h3f3a (Histone H3.3) in Danio rerio

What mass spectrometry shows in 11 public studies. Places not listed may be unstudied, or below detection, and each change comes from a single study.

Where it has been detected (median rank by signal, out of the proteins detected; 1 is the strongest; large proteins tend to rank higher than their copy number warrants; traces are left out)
- larval trunk; no. 53 of 6800 (1 study)
- embryo; no. 160 of 5700 (2 studies, 11 to 310)
- brain; no. 67 of 800 (1 study)
- telencephalon; no. 47 of 130 (1 study)
- gut; no. 180 of 480 (1 study)
- larva; no. 1000 of 3700 (2 studies, 630 to 1400)
- gastrointestinal tract; no. 970 of 1700 (1 study)
- sperm; no. 2500 of 4700 (1 study)
- ventricle; no. 3000 of 5000 (1 study)